## ImpA N-terminal domain-containing protein (H16_B2415) in Cupriavidus necator [Q0JYH7]

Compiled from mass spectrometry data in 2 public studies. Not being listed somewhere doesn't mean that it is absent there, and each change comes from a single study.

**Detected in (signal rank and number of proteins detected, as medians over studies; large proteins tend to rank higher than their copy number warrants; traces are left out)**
- cultured cells; #490 of 4100 (1 study)

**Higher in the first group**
- 5% CO2 vs 0.05% CO2, in Cupriavidus necator H16 strain 2071 autotrophic cultures: quantified only in 2071 5% CO2 (n=3)

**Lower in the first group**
- dilution rate 0.25 per h vs 0.05 per h, both fructose-limited, in Cupriavidus necator H16 cells from substrate-limited chemostats: 3.2× (n=4)